Title: Homo sapiens PDXDC2P – Putative pyridoxal-dependent decarboxylase domain-containing protein 2

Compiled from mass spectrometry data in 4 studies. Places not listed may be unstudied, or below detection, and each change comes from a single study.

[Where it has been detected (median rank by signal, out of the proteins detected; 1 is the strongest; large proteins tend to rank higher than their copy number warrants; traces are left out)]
ACH-3P cells [rank 1800 of 2600 (1 study)]
aortic smooth muscle cells [rank 3500 of 5300 (1 study)]

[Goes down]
human neocortex-derived neuroepithelial stem cell cultures; 60 days of differentiation vs undifferentiated stem cells: 4.3× (n=3)
human neocortex-derived neuroepithelial stem cell cultures; 90 days of differentiation vs undifferentiated stem cells: 2.7× (n=3)
human neocortex-derived neuroepithelial stem cell cultures; 120 days of differentiation vs undifferentiated stem cells: 3× (n=2)

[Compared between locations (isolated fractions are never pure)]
Homo sapiens; MCF-7 vs HEK293 cells: 3.5× higher (n=3)